**Bordetella pertussis Acetolactate synthase small subunit (ilvH) [Q7VZU5]**

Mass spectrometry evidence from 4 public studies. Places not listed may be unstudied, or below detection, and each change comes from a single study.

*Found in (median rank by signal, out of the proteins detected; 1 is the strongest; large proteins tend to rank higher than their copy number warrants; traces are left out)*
• cultured cells — no. 450 of 1500 (3 studies, 150 to 550)

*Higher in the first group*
• hfq deletion vs wild type, both in iron-replete medium [Bordetella pertussis Tohama I cultured in Steiner-Scholte medium]: 1.6-fold (n=4)

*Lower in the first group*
• iron-depleted vs iron-replete medium, hfq mutant [Bordetella pertussis Tohama I cultured in Steiner-Scholte medium]: 1.7-fold (n=4)